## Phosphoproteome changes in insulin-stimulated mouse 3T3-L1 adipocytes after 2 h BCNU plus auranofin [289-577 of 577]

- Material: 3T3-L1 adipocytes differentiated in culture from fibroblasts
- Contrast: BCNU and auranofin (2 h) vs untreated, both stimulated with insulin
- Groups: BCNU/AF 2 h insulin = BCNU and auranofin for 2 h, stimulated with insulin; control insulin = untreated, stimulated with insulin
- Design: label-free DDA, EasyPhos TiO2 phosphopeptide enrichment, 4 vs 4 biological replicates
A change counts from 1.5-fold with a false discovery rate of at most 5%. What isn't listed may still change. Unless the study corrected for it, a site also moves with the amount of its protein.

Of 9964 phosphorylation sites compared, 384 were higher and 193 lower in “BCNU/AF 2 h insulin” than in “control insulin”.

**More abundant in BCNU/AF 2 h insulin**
Pxn S130 (Paxillin) [Q8VI36]: 2.3×, 4/4 agree; Pip4p1 S169 (Type 1 phosphatidylinositol 4,5-bisphosphate 4-phosphatase) [Q3TWL2]: 2.3×, 4/4 agree; Pxn S126 (Paxillin) [Q8VI36]: 2.3×, 4/4 agree; Anks1a S461 (Ankyrin repeat and SAM domain-containing protein 1A) [P59672]: 2.3×, 4/4 agree; Efr3a S220 (Protein EFR3 homolog A) [Q8BG67]: 2.3×, 4/4 agree; Pitpnm1 S600 (Membrane-associated phosphatidylinositol transfer protein 1) [O35954]: 2.3×, 4/4 agree; Cfl1 S3 (Cofilin-1) [P18760]: 2.3×, 4/4 agree; Caskin2 S875 (Caskin-2) [Q8VHK1]: 2.3×, 4/4 agree; Dtnbp1 S11 (Dysbindin) [Q91WZ8]: 2.3×, 3/3 agree; Gab2 S532 (GRB2-associated-binding protein 2) [Q9Z1S8]: 2.3×, 4/4 agree; Helb S942 (DNA helicase B) [Q6NVF4]: 2.3×, 4/4 agree; Hspb6 S157 (Heat shock protein beta-6) [Q5EBG6]: 2.3×, 4/4 agree; Limk1 S271 (LIM domain kinase 1) [P53668]: 2.2×, 4/4 agree; Maged1 S166 (Melanoma-associated antigen D1) [Q9QYH6]: 2.2×, 3/3 agree; Wac S266 (WW domain-containing adapter protein with coiled-coil) [Q924H7]: 2.2×, 3/3 agree; Rps6ka3 S386 (Ribosomal protein S6 kinase alpha-3) [P18654]: 2.2×, 4/4 agree; Chchd2 S45 (Coiled-coil-helix-coiled-coil-helix domain-containing protein 2) [Q9D1L0]: 2.2×, 4/4 agree; Tpr T2135 (Nucleoprotein TPR) [F6ZDS4]: 2.2×, 4/4 agree; Gramd1b S581 (Protein Aster-B) [Q80TI0]: 2.2×, 4/4 agree; Atf7 S97 (Cyclic AMP-dependent transcription factor ATF-7) [Q8R0S1]: 2.2×, 4/4 agree; Zyx S336 (Zyxin) [Q62523]: 2.2×, 4/4 agree; Rps6ka1 S369 (Ribosomal protein S6 kinase alpha-1) [P18653]: 2.2×, 4/4 agree; Pald1 S347 (Paladin) [P70261]: 2.2×, 4/4 agree; Ppp1r12a S507 (Protein phosphatase 1 regulatory subunit 12A) [Q9DBR7]: 2.2×, 4/4 agree; Ankle2 S820 (Ankyrin repeat and LEM domain-containing protein 2) [Q6P1H6]: 2.2×, 4/4 agree; Ptms S13 (Parathymosin) [Q9D0J8]: 2.2×, 4/4 agree; Golga5 S150 (Golgin subfamily A member 5) [Q9QYE6]: 2.2×, 4/4 agree.
Arel1 S327 (Apoptosis-resistant E3 ubiquitin protein ligase 1) [Q8CHG5]: 2.2×, 2/2 agree; Igbp1 S4 (Immunoglobulin-binding protein 1) [Q61249]: 2.2×, 4/4 agree; Mknk2 S220 (MAP kinase-interacting serine/threonine-protein kinase 2) [Q8CDB0]: 2.1×, 4/4 agree; Nfia S383 (Nuclear factor 1) [Q02780]: 2.1×, 4/4 agree; Amfr S542 (E3 ubiquitin-protein ligase AMFR) [Q9R049]: 2.1×, 4/4 agree; Ppp1r12c S411 (Protein phosphatase 1 regulatory subunit 12C) [Q3UMT1]: 2.1×, 4/4 agree; Zbtb21 S352 (Zinc finger and BTB domain containing 21) [G3X9A3]: 2.1×, 4/4 agree; Cdc42ep3 S108 (Cdc42 effector protein 3) [Q9CQC5]: 2.1×, 4/4 agree; Add1 S12 (Alpha-adducin) [Q9QYC0]: 2.1×, 4/4 agree; Dock4 S1623 (Dedicator of cytokinesis protein 4) [P59764]: 2.1×, 3/3 agree; Dmxl1 S572 (DmX-like protein 1) [Q6PNC0]: 2.1×, 4/4 agree; Znf608 T635 (Zinc finger protein 608) [Q56A10]: 2.1×, 4/4 agree; Dync1li1 S516 (Cytoplasmic dynein 1 light intermediate chain 1) [Q8R1Q8]: 2.1×, 4/4 agree; Svil S227 (Supervillin) [Q8K4L3]: 2.1×, 4/4 agree; Ppp1r3d S25 (Protein phosphatase 1 regulatory subunit) [A2AJW4]: 2.1×, 4/4 agree; Hdgf S107 (Hepatoma-derived growth factor) [P51859]: 2.1×, 4/4 agree; Xrn2 S487 (5'-3' exoribonuclease 2) [Q9DBR1]: 2.1×, 4/4 agree; Arhgef2 S646 (Rho guanine nucleotide exchange factor 2) [Q60875]: 2.1×, 4/4 agree; Pom121 S582 (Nuclear envelope pore membrane protein POM 121) [Q8K3Z9]: 2.1×, 3/3 agree; Hcfc1 S666 (Host cell factor 1) [Q61191]: 2.1×, 4/4 agree; Cbx4 S182 (E3 SUMO-protein ligase CBX4) [O55187]: 2.1×, 3/3 agree; Apbb2 S330 (Amyloid beta precursor protein binding family B member 2) [Q9DBR4]: 2.1×, 4/4 agree; Usp9x S593 (Ubiquitin carboxyl-terminal hydrolase 9X) [P70398]: 2.1×, 4/4 agree; Tcf20 S447 and/or S455 (Transcription factor 20) [Q9EPQ8]: 2.1×, 4/4 agree; Fryl S1958 (FRY like transcription coactivator) [F8VQ05]: 2.1×, 4/4 agree; Slc35e1 S363 (Solute carrier family 35 member E1) [Q8CD26]: 2.1×, 4/4 agree; Phkb S19 (Phosphorylase b kinase regulatory subunit beta) [Q7TSH2]: 2.1×, 3/3 agree.
Hspa4 T540 (Heat shock 70 kDa protein 4) [Q61316]: 2.1×, 4/4 agree; Rps6ka1 S358 (Ribosomal protein S6 kinase alpha-1) [P18653]: 2.1×, 4/4 agree; Mtdh S297 (Protein LYRIC) [Q80WJ7]: 2×, 4/4 agree; Wdr33 S999 (pre-mRNA 3' end processing protein WDR33) [Q8K4P0]: 2×, 4/4 agree; Golgb1 S507 (Golgin B1) [E9QAH1]: 2×, 4/4 agree; Oxr1 S201 (Oxidation resistance protein 1) [Q4KMM3]: 2×, 4/4 agree; Mideas S988 (Mitotic deacetylase associated SANT domain protein) [E9Q2I4]: 2×, 3/3 agree; Srrm2 S2335 (Serine/arginine repetitive matrix protein 2) [Q8BTI8]: 2×, 3/3 agree; Zzef1 S1488 (Zinc finger ZZ-type and EF-hand domain-containing protein 1) [Q5SSH7]: 2×, 4/4 agree; Numa1 S270 (Nuclear mitotic apparatus protein 1) [E9Q7G0]: 2×, 4/4 agree; Iqsec1 S223 (IQ motif and SEC7 domain-containing protein 1) [Q8R0S2]: 2×, 3/3 agree; Arhgap24 S624 (Rho GTPase-activating protein 24) [Q8C4V1]: 2×, 4/4 agree; Lnpk S194 (Endoplasmic reticulum junction formation protein lunapark) [Q7TQ95]: 2×, 4/4 agree; Numa1 S1951 (Nuclear mitotic apparatus protein 1) [E9Q7G0]: 2×, 4/4 agree; Arhgap5 S765 (Rho GTPase-activating protein 5) [P97393]: 2×, 4/4 agree; Tacc2 T521 (Transforming acidic coiled-coil-containing protein 2) [Q9JJG0]: 2×, 4/4 agree; Ranbp3 S283 (Ran-binding protein 3) [Q9CT10]: 2×, 4/4 agree; Arhgef40 S970 (Rho guanine nucleotide exchange factor 40) [Q3UPH7]: 2×, 4/4 agree; Mavs S220 (Mitochondrial antiviral-signaling protein) [Q8VCF0]: 2×, 4/4 agree; Fam8a1 S27 (Family with sequence similarity 8, member A1) [Q3URQ4]: 2×, 4/4 agree; Prrc2a S454 (Protein PRRC2A) [Q7TSC1]: 2×, 4/4 agree; Srrm2 S1209 (Serine/arginine repetitive matrix protein 2) [Q8BTI8]: 2×, 4/4 agree; Ston1 S189 (Stonin-1) [Q8CDJ8]: 2×, 4/4 agree; Ubxn7 S258 (UBX domain-containing protein 7) [Q6P5G6]: 2×, 4/4 agree; Senp7 S47 (Sentrin-specific protease 7) [Q8BUH8]: 2×, 4/4 agree; Map4k4 S894 (Mitogen-activated protein kinase kinase kinase kinase 4) [P97820]: 2×, 4/4 agree; Ahnak S178 (AHNAK nucleoprotein) [E9Q616]: 2×, 4/4 agree.
Zzef1 S1538 (Zinc finger ZZ-type and EF-hand domain-containing protein 1) [Q5SSH7]: 2×, 4/4 agree; Rhbdf2 S295 (Inactive rhomboid protein 2) [Q80WQ6]: 1.9×, 4/4 agree; Rhbdf2 S298 (Inactive rhomboid protein 2) [Q80WQ6]: 1.9×, 4/4 agree; Sntb2 S373 (Beta-2-syntrophin) [Q61235]: 1.9×, 4/4 agree; Pde3b S512 (cGMP-inhibited 3',5'-cyclic phosphodiesterase 3B) [Q61409]: 1.9×, 3/3 agree; Mybbp1a S1280 (Myb-binding protein 1A) [Q7TPV4]: 1.9×, 4/4 agree; Tom1 S462 (Target of Myb1 membrane trafficking protein) [O88746]: 1.9×, 4/4 agree; Rbfox2 T65 (RNA binding protein fox-1 homolog 2) [Q8BP71]: 1.9×, 3/3 agree; Trappc9 S953 (Trafficking protein particle complex subunit 9) [Q3U0M1]: 1.9×, 4/4 agree; Ptpn11 Y580 (Tyrosine-protein phosphatase non-receptor type 11) [P35235]: 1.9×, 4/4 agree; Mphosph8 S379 (M-phase phosphoprotein 8) [Q3TYA6]: 1.9×, 3/3 agree; Gigyf1 S28 (GRB10-interacting GYF protein 1) [Q99MR1]: 1.9×, 4/4 agree; Arhgef12 S1176 (Rho guanine nucleotide exchange factor 12) [Q8R4H2]: 1.9×, 3/3 agree; Evi5 S74 (Ecotropic viral integration site 5) [P97366]: 1.9×, 3/3 agree; Arfip1 S79 (Arfaptin-1) [G5E8V9]: 1.9×, 4/4 agree; Rbsn S225 (Rabenosyn-5) [Q80Y56]: 1.9×, 4/4 agree; Eif2ak3 S711 (Eukaryotic translation initiation factor 2-alpha kinase 3) [Q9Z2B5]: 1.9×, 4/4 agree; Adnp S408 (Activity-dependent neuroprotector homeobox protein) [Q9Z103]: 1.9×, 4/4 agree; Rab3gap2 S448 (Rab3 GTPase-activating protein non-catalytic subunit) [Q8BMG7]: 1.9×, 4/4 agree; Akap12 S270 (A-kinase anchor protein 12) [Q9WTQ5]: 1.9×, 4/4 agree; Cobll1 S521 (Cordon-bleu protein-like 1) [Q3UMF0]: 1.9×, 4/4 agree; Nbn S398 (Nibrin) [Q9R207]: 1.9×, 4/4 agree; Sipa1l2 S1472 (Signal-induced proliferation-associated 1-like protein 2) [Q80TE4]: 1.9×, 4/4 agree; Eif4ebp1 S111 (Eukaryotic translation initiation factor 4E-binding protein 1) [Q60876]: 1.9×, 4/4 agree; Ints6 S800 (Integrator complex subunit 6) [Q6PCM2]: 1.9×, 3/3 agree; Sik3 S884 (Serine/threonine-protein kinase SIK3) [Q6P4S6]: 1.9×, 4/4 agree; Plekhg3 S1136 and/or S1141 (Pleckstrin homology domain-containing family G member 3) [Q4VAC9]: 1.9×, 4/4 agree.
Myo9b S1371 (Unconventional myosin-IXb) [Q9QY06]: 1.9×, 4/4 agree; Pfkfb3 S467 (6-phosphofructo-2-kinase/fructose-2,6-biphosphatase 3) [A2AUP3]: 1.9×, 4/4 agree; Peak1 S565 and/or S569 (Inactive tyrosine-protein kinase PEAK1) [Q69Z38]: 1.9×, 4/4 agree; Hnrnpa3 S116 (Heterogeneous nuclear ribonucleoprotein A3) [Q8BG05]: 1.9×, 3/3 agree; Pi4kb T517 (Phosphatidylinositol 4-kinase beta) [Q8BKC8]: 1.9×, 3/3 agree; Pard3 S695 (Partitioning defective 3 homolog) [Q99NH2]: 1.9×, 4/4 agree; Epb41l1 S544 (Band 4.1-like protein 1) [Q9Z2H5]: 1.9×, 4/4 agree; Rpl34 S12 (Large ribosomal subunit protein eL34) [Q9D1R9]: 1.9×, 4/4 agree; Arfgap1 S360 (ADP-ribosylation factor GTPase-activating protein 1) [Q9EPJ9]: 1.8×, 4/4 agree; Mdm2 S161 (E3 ubiquitin-protein ligase Mdm2) [P23804]: 1.8×, 4/4 agree; Gps1 T459 (COP9 signalosome complex subunit 1) [Q99LD4]: 1.8×, 4/4 agree; Vcpip1 S756 (Deubiquitinating protein VCPIP1) [Q8CDG3]: 1.8×, 4/4 agree; Map1a T2182 (Microtubule-associated protein 1A) [Q9QYR6]: 1.8×, 4/4 agree; Stx4 Y251 (Syntaxin-4) [P70452]: 1.8×, 4/4 agree; Tp53bp1 S571 (TP53-binding protein 1) [P70399]: 1.8×, 4/4 agree; Ric1 S1036 (Guanine nucleotide exchange factor subunit RIC1) [Q69ZJ7]: 1.8×, 4/4 agree; Ube2o S836 ((E3-independent) E2 ubiquitin-conjugating enzyme UBE2O) [Q6ZPJ3]: 1.8×, 4/4 agree; Slc30a6 S382 (Zinc transporter 6) [Q8BJM5]: 1.8×, 4/4 agree; Ssbp3 T360 (Single-stranded DNA-binding protein 3) [Q9D032]: 1.8×, 4/4 agree; Lrrfip1 S302 (Leucine-rich repeat flightless-interacting protein 1) [Q3UZ39]: 1.8×, 4/4 agree; Golga5 S153 (Golgin subfamily A member 5) [Q9QYE6]: 1.8×, 4/4 agree; Ptpn12 S748 (Tyrosine-protein phosphatase non-receptor type 12) [P35831]: 1.8×, 4/4 agree; Map1a S2162 (Microtubule-associated protein 1A) [Q9QYR6]: 1.8×, 3/3 agree; Lrrc8d S247 (Volume-regulated anion channel subunit LRRC8D) [Q8BGR2]: 1.8×, 4/4 agree; Nup35 T48 (Nucleoporin NUP35) [Q8R4R6]: 1.8×, 3/3 agree; Mrtfa S41 (Myocardin-related transcription factor A) [Q8K4J6]: 1.8×, 4/4 agree; Eif4g3 S436 (Eukaryotic translation initiation factor 4 gamma 3) [Q80XI3]: 1.8×, 4/4 agree.
Cep131 S47 (Centrosomal protein of 131 kDa) [Q62036]: 1.8×, 4/4 agree; Q6PIU9 S115 (Uncharacterized protein FLJ45252 homolog): 1.8×, 4/4 agree; Pfkfb3 S461 (6-phosphofructo-2-kinase/fructose-2,6-biphosphatase 3) [A2AUP3]: 1.8×, 4/4 agree; Phc3 S312 (Polyhomeotic-like protein 3) [Q8CHP6]: 1.8×, 4/4 agree; Ube2o S893 ((E3-independent) E2 ubiquitin-conjugating enzyme UBE2O) [Q6ZPJ3]: 1.8×, 4/4 agree; Bod1l S1685 (Biorientation of chromosomes in cell division protein 1-like 1) [E9Q6J5]: 1.8×, 4/4 agree; 5031439G07Rik T336 (RIKEN cDNA 5031439G07 gene) [B1APX2]: 1.8×, 4/4 agree; Mindy1 S103 (Ubiquitin carboxyl-terminal hydrolase MINDY-1) [Q76LS9]: 1.8×, 4/4 agree; Fcho2 S495 (F-BAR domain only protein 2) [Q3UQN2]: 1.8×, 4/4 agree; Map3k2 S153 (Mitogen-activated protein kinase kinase kinase 2) [Q61083]: 1.8×, 4/4 agree; Ddi2 S194 (Protein DDI1 homolog 2) [A2ADY9]: 1.8×, 4/4 agree; Pex14 S232 (Peroxisomal membrane protein PEX14) [Q9R0A0]: 1.8×, 3/3 agree; Ints1 S1328 (Integrator complex subunit 1) [Q6P4S8]: 1.8×, 4/4 agree; Errfi1 S460 (ERBB receptor feedback inhibitor 1) [Q99JZ7]: 1.7×, 4/4 agree; Adam17 S788 (Disintegrin and metalloproteinase domain-containing protein 17) [Q9Z0F8]: 1.7×, 3/3 agree; Spag9 T217 (C-Jun-amino-terminal kinase-interacting protein 4) [Q58A65]: 1.7×, 4/4 agree; Thrap3 S238 (Thyroid hormone receptor-associated protein 3) [Q569Z6]: 1.7×, 4/4 agree; Arhgef1 S905 (Rho guanine nucleotide exchange factor 1) [Q61210]: 1.7×, 4/4 agree; Tns2 S1003 (Tensin-2) [Q8CGB6]: 1.7×, 4/4 agree; Mff T112 (Mitochondrial fission factor) [Q6PCP5]: 1.7×, 4/4 agree; Rtn3 S31 (Reticulon-3) [Q9ES97]: 1.7×, 3/3 agree; Egfr T695 (Epidermal growth factor receptor) [Q01279]: 1.7×, 4/4 agree; Cobll1 S770 (Cordon-bleu protein-like 1) [Q3UMF0]: 1.7×, 4/4 agree; Tnks1bp1 S976 (182 kDa tankyrase-1-binding protein) [P58871]: 1.7×, 4/4 agree; Mical3 S1216 ([F-actin]-monooxygenase MICAL3) [Q8CJ19]: 1.7×, 4/4 agree; Gbf1 S314 (Golgi-specific brefeldin A-resistance guanine nucleotide exchange factor 1) [Q6DFZ1]: 1.7×, 4/4 agree; Nfatc3 S344 (Nuclear factor of activated T-cells, cytoplasmic 3) [P97305]: 1.7×, 4/4 agree.
Anxa2 Y24 (Annexin A2) [P07356]: 1.7×, 4/4 agree; Marcks S156 and/or S160 (Myristoylated alanine-rich C-kinase substrate) [P26645]: 1.7×, 4/4 agree; Tmem134 S70 (Transmembrane protein 134) [Q8R0J4]: 1.7×, 4/4 agree; Tmem176b S253 (Transmembrane protein 176B) [Q9R1Q6]: 1.7×, 4/4 agree; Nedd4 S16 (E3 ubiquitin-protein ligase NEDD4) [P46935]: 1.7×, 4/4 agree; Sos1 S1152 (Son of sevenless homolog 1) [Q62245]: 1.7×, 4/4 agree; Arhgap35 S589 (Rho GTPase-activating protein 35) [Q91YM2]: 1.7×, 4/4 agree; Ei24 S330 (Etoposide-induced protein 2.4) [Q61070]: 1.7×, 4/4 agree; 5031439G07Rik S332 (RIKEN cDNA 5031439G07 gene) [B1APX2]: 1.7×, 3/3 agree; Arl6ip6 S80 (ADP-ribosylation factor-like protein 6-interacting protein 6) [Q8BH07]: 1.7×, 4/4 agree; Epb41l2 Y606 (Band 4.1-like protein 2) [O70318]: 1.7×, 4/4 agree; Hmgxb4 S490 (High mobility group protein 2-like 1) [Q80Y32]: 1.7×, 4/4 agree; Evl S367 (Ena/VASP-like protein) [P70429]: 1.7×, 3/3 agree; Tsc2 S1455 (Tuberin) [Q61037]: 1.7×, 4/4 agree; Srsf11 S217 (Serine and arginine-rich splicing factor 11) [F6RDI8]: 1.7×, 4/4 agree; Cttnbp2nl S562 and/or S567 (CTTNBP2 N-terminal-like protein) [Q99LJ0]: 1.7×, 4/4 agree; Map3k1 S518 (Mitogen-activated protein kinase kinase kinase 1) [P53349]: 1.7×, 4/4 agree; Adnp S708 (Activity-dependent neuroprotector homeobox protein) [Q9Z103]: 1.7×, 4/4 agree; Ap4e1 S851 (AP-4 complex subunit epsilon-1) [Q80V94]: 1.7×, 4/4 agree; Znf592 S78 (Zinc finger protein 592) [Q8BHZ4]: 1.6×, 4/4 agree; Aup1 S290 (Ancient ubiquitous protein 1) [P70295]: 1.6×, 4/4 agree; Sorbs1 S58 (Sorbin and SH3 domain-containing protein 1) [Q62417]: 1.6×, 4/4 agree; Map1b S1391 and/or S1395 (Microtubule-associated protein 1B) [P14873]: 1.6×, 4/4 agree; Phf2 S650 (Lysine-specific demethylase PHF2) [Q9WTU0]: 1.6×, 4/4 agree; Nck1 S85 (SH2/SH3 adapter protein Nck1) [Q99M51]: 1.6×, 4/4 agree; Ranbp2 T2342 (E3 SUMO-protein ligase RanBP2) [Q9ERU9]: 1.6×, 4/4 agree; Atf7 T326 (Cyclic AMP-dependent transcription factor ATF-7) [Q8R0S1]: 1.6×, 4/4 agree.
Phf3 S1112 (PHD finger protein 3) [B2RQG2]: 1.6×, 3/3 agree; Raver1 S576 (Ribonucleoprotein PTB-binding 1) [Q9CW46]: 1.6×, 4/4 agree; Jpt1 S131 (Jupiter microtubule associated homolog 1) [P97825]: 1.6×, 4/4 agree; Plec S4413 (Plectin) [Q9QXS1]: 1.6×, 4/4 agree; Sos1 S1147 (Son of sevenless homolog 1) [Q62245]: 1.6×, 4/4 agree; Ybx3 S328 (Y-box-binding protein 3) [Q9JKB3]: 1.6×, 4/4 agree; Nup188 S1719 (Nucleoporin NUP188) [Q6ZQH8]: 1.6×, 4/4 agree; Oxr1 S202 (Oxidation resistance protein 1) [Q4KMM3]: 1.6×, 4/4 agree; Hdac6 S21 (Protein deacetylase HDAC6) [Q9Z2V5]: 1.6×, 4/4 agree; Raf1 S642 (RAF proto-oncogene serine/threonine-protein kinase) [Q99N57]: 1.6×, 4/4 agree; Gtf2f1 S385 (General transcription factor IIF subunit 1) [Q3THK3]: 1.6×, 4/4 agree; Sec22b S137 (Vesicle-trafficking protein SEC22b) [O08547]: 1.6×, 4/4 agree; Sox5 S439 (Transcription factor SOX-5) [P35710]: 1.6×, 4/4 agree; Dab2ip S995 (Disabled homolog 2-interacting protein) [Q3UHC7]: 1.6×, 4/4 agree; Irf3 S171 (Interferon regulatory factor 3) [P70671]: 1.6×, 4/4 agree; Fam8a1 S45 (Family with sequence similarity 8, member A1) [Q3URQ4]: 1.6×, 4/4 agree; Lima1 S360 (LIM domain and actin-binding protein 1) [Q9ERG0]: 1.6×, 4/4 agree; Tacc2 S510 (Transforming acidic coiled-coil-containing protein 2) [Q9JJG0]: 1.6×, 4/4 agree; Fasn S207 (Fatty acid synthase) [P19096]: 1.6×, 4/4 agree; Tex264 S243 (Testis-expressed protein 264 homolog) [E9Q137]: 1.6×, 4/4 agree; Tns1 S1118 (Tensin-1) [E9Q0S6]: 1.6×, 4/4 agree; Champ1 S532 (Chromosome alignment-maintaining phosphoprotein 1) [Q8K327]: 1.6×, 4/4 agree; Fchsd2 S681 (F-BAR and double SH3 domains protein 2) [Q3USJ8]: 1.6×, 4/4 agree; Usp15 S229 (Ubiquitin carboxyl-terminal hydrolase 15) [Q8R5H1]: 1.6×, 4/4 agree; Tpr S2223 (Nucleoprotein TPR) [F6ZDS4]: 1.6×, 4/4 agree; Add3 S42 (Gamma-adducin) [Q9QYB5]: 1.6×, 4/4 agree; Nab2 S479 (NGFI-A-binding protein 2) [Q61127]: 1.6×, 4/4 agree.
Scrib S1284 (Protein scribble homolog) [Q80U72]: 1.6×, 4/4 agree; Lipe S651 (Hormone-sensitive lipase) [P54310]: 1.6×, 4/4 agree; Mob1a T35 (MOB kinase activator 1A) [Q921Y0]: 1.6×, 4/4 agree; Ccdc9b S138 (Coiled-coil domain-containing protein 9B) [A3KGF9]: 1.6×, 4/4 agree; Zmynd8 S524 (Zinc finger, MYND-type containing 8) [A2A482]: 1.6×, 4/4 agree; Gtf2f1 T389 (General transcription factor IIF subunit 1) [Q3THK3]: 1.6×, 4/4 agree; Aspscr1 S279 (Tether containing UBX domain for GLUT4) [Q8VBT9]: 1.5×, 4/4 agree; Cep170b S1122 (Centrosomal protein of 170 kDa protein B) [Q80U49]: 1.5×, 4/4 agree; Ppfibp1 S595 (Liprin-beta-1) [Q8C8U0]: 1.5×, 4/4 agree; Sos1 S1120 (Son of sevenless homolog 1) [Q62245]: 1.5×, 4/4 agree; Kif13b S1794 and/or S1795 (Kinesin-like protein) [E9Q4K7]: 1.5×, 4/4 agree; Arhgap29 S920 (Rho GTPase-activating protein 29) [Q8CGF1]: 1.5×, 4/4 agree; Pdxdc1 T691 (Pyridoxal-dependent decarboxylase domain-containing protein 1) [Q99K01]: 1.5×, 4/4 agree; Rab3gap1 S536 (Rab3 GTPase-activating protein catalytic subunit) [Q80UJ7]: 1.5×, 4/4 agree; Gpn1 S314 (GPN-loop GTPase 1) [Q8VCE2]: 1.5×, 4/4 agree; Cast S219 (Calpastatin) [P51125]: 1.5×, 4/4 agree; Zfyve16 S310 (Zinc finger FYVE domain-containing protein 16) [Q80U44]: 1.5×, 4/4 agree; Mapkbp1 S889 (Mitogen-activated protein kinase-binding protein 1) [Q6NS57]: 1.5×, 4/4 agree; Mideas T647 and/or S653 (Mitotic deacetylase associated SANT domain protein) [E9Q2I4]: 1.5×, 4/4 agree; Mdm2 S183 (E3 ubiquitin-protein ligase Mdm2) [P23804]: 1.5×, 4/4 agree; Prrc2a S1145 (Protein PRRC2A) [Q7TSC1]: 1.5×, 4/4 agree; Mybbp1a S1325 (Myb-binding protein 1A) [Q7TPV4]: 1.5×, 4/4 agree; Bcl9l S956 (B-cell CLL/lymphoma 9-like protein) [Q67FY2]: 1.5×, 4/4 agree; Phkb S4 (Phosphorylase b kinase regulatory subunit beta) [Q7TSH2]: 1.5×, 3/3 agree.

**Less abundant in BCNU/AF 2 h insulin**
Abl2 S621 (Tyrosine-protein kinase ABL2) [Q4JIM5]: 1.7×, 4/4 agree; Farp1 S875 (FERM, ARHGEF and pleckstrin domain-containing protein 1) [F8VPU2]: 1.7×, 3/3 agree; Alkbh3 S28 (Alpha-ketoglutarate-dependent dioxygenase alkB homolog 3) [Q8K1E6]: 1.7×, 4/4 agree; Tln1 S467 (Talin-1) [P26039]: 1.7×, 3/3 agree; Map3k11 S508 (Mitogen-activated protein kinase kinase kinase 11) [Q80XI6]: 1.7×, 3/3 agree; Marcks S122 (Myristoylated alanine-rich C-kinase substrate) [P26645]: 1.7×, 4/4 agree; Irs2 S590 (Insulin receptor substrate 2) [P81122]: 1.7×, 3/3 agree; Fryl T1960 (FRY like transcription coactivator) [F8VQ05]: 1.7×, 4/4 agree; Dclk1 S352 (Serine/threonine-protein kinase DCLK1) [Q9JLM8]: 1.6×, 4/4 agree; Abhd15 S425 (Protein ABHD15) [Q5F2F2]: 1.6×, 4/4 agree; Zwint S216 (Outer kinetochore KNL1 complex subunit ZWINT) [Q9CQU5]: 1.6×, 4/4 agree; Tbc1d4 S324 (TBC1 domain family member 4) [Q8BYJ6]: 1.6×, 4/4 agree; Eif4g2 S394 (Eukaryotic translation initiation factor 4 gamma 2) [Q62448]: 1.6×, 4/4 agree; Mylk S355 (Myosin light chain kinase, smooth muscle) [Q6PDN3]: 1.6×, 4/4 agree; Eif4ebp2 T70 (Eukaryotic translation initiation factor 4E-binding protein 2) [P70445]: 1.6×, 4/4 agree; Mtmr6 S585 (Phosphatidylinositol-3,5-bisphosphate 3-phosphatase MTMR6) [Q8VE11]: 1.6×, 4/4 agree; Zcchc24 S65 (Zinc finger CCHC domain-containing protein 24) [B2RVL6]: 1.6×, 4/4 agree; Cdk16 S138 (Cyclin-dependent kinase 16) [Q04735]: 1.6×, 3/3 agree.
Ppp2r5d S81 (Serine/threonine-protein phosphatase 2A 56 kDa regulatory subunit) [Q91V89]: 1.6×, 4/4 agree; Srrm2 S1062 (Serine/arginine repetitive matrix protein 2) [Q8BTI8]: 1.6×, 4/4 agree; R3hdm2 S381 (R3H domain-containing protein 2) [Q80TM6]: 1.6×, 4/4 agree; Pde3b S474 (cGMP-inhibited 3',5'-cyclic phosphodiesterase 3B) [Q61409]: 1.6×, 4/4 agree; Bcas3 S869 (BCAS3 microtubule associated cell migration factor) [Q8CCN5]: 1.6×, 4/4 agree; Glcci1 S335 (Glucocorticoid-induced transcript 1 protein) [Q8K3I9]: 1.6×, 4/4 agree; Stim1 S512 (Stromal interaction molecule 1) [P70302]: 1.6×, 4/4 agree; Pde3b S536 (cGMP-inhibited 3',5'-cyclic phosphodiesterase 3B) [Q61409]: 1.6×, 4/4 agree; Ahnak S5512 (AHNAK nucleoprotein) [E9Q616]: 1.6×, 4/4 agree; Rubcn S198 (Run domain Beclin-1-interacting and cysteine-rich domain-containing protein) [Q80U62]: 1.6×, 4/4 agree; Ccdc88a S237 (Girdin) [Q5SNZ0]: 1.6×, 4/4 agree; Hspa12b S276 (Heat shock 70 kDa protein 12B) [Q9CZJ2]: 1.6×, 4/4 agree; Ppp2r5d S565 (Serine/threonine-protein phosphatase 2A 56 kDa regulatory subunit) [Q91V89]: 1.6×, 4/4 agree; Ehd2 S484 (EH domain-containing protein 2) [Q8BH64]: 1.6×, 4/4 agree; Bag3 S179 (BAG family molecular chaperone regulator 3) [Q9JLV1]: 1.6×, 4/4 agree; Ahnak S1321 (AHNAK nucleoprotein) [E9Q616]: 1.5×, 3/3 agree; Q3U6N9 S31 (UPF0488 protein C8orf33 homolog): 1.5×, 4/4 agree; Ndrg2 T330 (Protein NDRG2) [Q9QYG0]: 1.5×, 4/4 agree.
Wac T457 (WW domain-containing adapter protein with coiled-coil) [Q924H7]: 1.5×, 4/4 agree; Bhlhe40 S383 (Class E basic helix-loop-helix protein 40) [O35185]: 1.5×, 4/4 agree; Radil S235 (Ras-associating and dilute domain-containing protein) [Q69Z89]: 1.5×, 4/4 agree; Sec16a S1028 (Protein transport protein Sec16A) [E9QAT4]: 1.5×, 4/4 agree; Agfg1 S181 (Arf-GAP domain and FG repeat-containing protein 1) [Q8K2K6]: 1.5×, 4/4 agree; Mtfr1l S100 (Mitochondrial fission regulator 1-like) [Q9CWE0]: 1.5×, 4/4 agree; Stim1 S575 (Stromal interaction molecule 1) [P70302]: 1.5×, 4/4 agree; Flnc S2234 (Filamin-C) [Q8VHX6]: 1.5×, 4/4 agree; Nipbl S2666 (Nipped-B-like protein) [Q6KCD5]: 1.5×, 4/4 agree; Prkab1 S108 (5'-AMP-activated protein kinase subunit beta-1) [Q9R078]: 1.5×, 4/4 agree; Apc S778 (Adenomatous polyposis coli protein) [Q61315]: 1.5×, 4/4 agree; Stambpl1 S242 (AMSH-like protease) [Q76N33]: 1.5×, 4/4 agree; Sipa1l2 S163 (Signal-induced proliferation-associated 1-like protein 2) [Q80TE4]: 1.5×, 4/4 agree.